Title: GLE2, mRNA export factor GLE2, Saccharomyces cerevisiae [P40066]

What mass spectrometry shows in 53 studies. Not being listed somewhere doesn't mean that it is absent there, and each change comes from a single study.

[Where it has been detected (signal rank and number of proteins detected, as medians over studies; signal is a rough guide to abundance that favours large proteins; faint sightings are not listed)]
• meiotic cells  no. 1200 of 2600 (1 study)
• cultured cells  no. 1600 of 3600 (49 studies, middle half 1500 to 2000)

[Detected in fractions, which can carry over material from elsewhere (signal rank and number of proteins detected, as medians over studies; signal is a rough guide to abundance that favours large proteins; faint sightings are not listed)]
• cultured cells, 6,000 g pellet  no. 560 of 4000 (1 study)
• cultured cells, 3,000 g pellet  no. 810 of 3900 (1 study)
• cultured cells, mitochondria  no. 720 of 3000 (1 study)
• cultured cells, crude membranes  no. 930 of 3500 (1 study)
• cultured cells, 1,000 g pellet  no. 1000 of 3900 (1 study)

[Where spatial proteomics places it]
• nuclear envelope  yeast cells

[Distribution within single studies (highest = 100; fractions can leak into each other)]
• fractions of cultured cells: crude membranes 100, carbonate-washed membranes 79, whole 60, ER membranes, Rtn1 immunoisolation 42
• fractions of cultured cells: 6,000 g pellet 100, 3,000 g pellet 70, 1,000 g pellet 47, 12,000 g pellet 22, down to cytosol 4

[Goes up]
• diploid SK1 budding yeast cells; 10 h vs 0 h in sporulation medium: 1.6-fold (n=3)
• baker's yeast cells; FAS2 promoter and 5' UTR swap vs wild type: 1.9-fold (n=4)

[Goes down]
• chromatin fraction of alpha-factor G1-arrested Saccharomyces cerevisiae cells; Zeocin vs untreated, in wild-type cells: 1.4-fold (n=3)

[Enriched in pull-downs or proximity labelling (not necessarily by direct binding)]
• anti-HA pull-downs from Saccharomyces cerevisiae cell lysates; HA-PUB1 WT pull-down vs background control pull-down: 3.3-fold (n=5)

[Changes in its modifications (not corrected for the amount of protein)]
• T9 phosphorylation (P40066): Saccharomyces cerevisiae cells grown in synthetic dextrose complete medium; rapamycin for 1 h vs untreated, in npr1 deletion cells: 3.9-fold higher (n=3)
• T9 phosphorylation (P40066): Saccharomyces cerevisiae wild-type cells grown in synthetic dextrose complete medium; nitrogen starvation vs exponential growth, wild type: 4.4-fold higher (n=6)